== Proteus mirabilis tig (Trigger factor) ==

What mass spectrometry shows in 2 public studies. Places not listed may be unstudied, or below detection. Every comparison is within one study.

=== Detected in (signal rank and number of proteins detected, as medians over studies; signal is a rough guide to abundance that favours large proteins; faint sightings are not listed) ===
• cultured cells [rank 16 of 1700 (1 study)]
• biofilm (Proteus mirabilis with Escherichia coli) [rank 41 of 5300 (1 study)]
• biofilm (Proteus mirabilis with Escherichia coli with Enterococcus faecalis) [rank 44 of 5700 (1 study)]
• biofilm (Proteus mirabilis with Enterococcus faecalis) [rank 56 of 5000 (1 study)]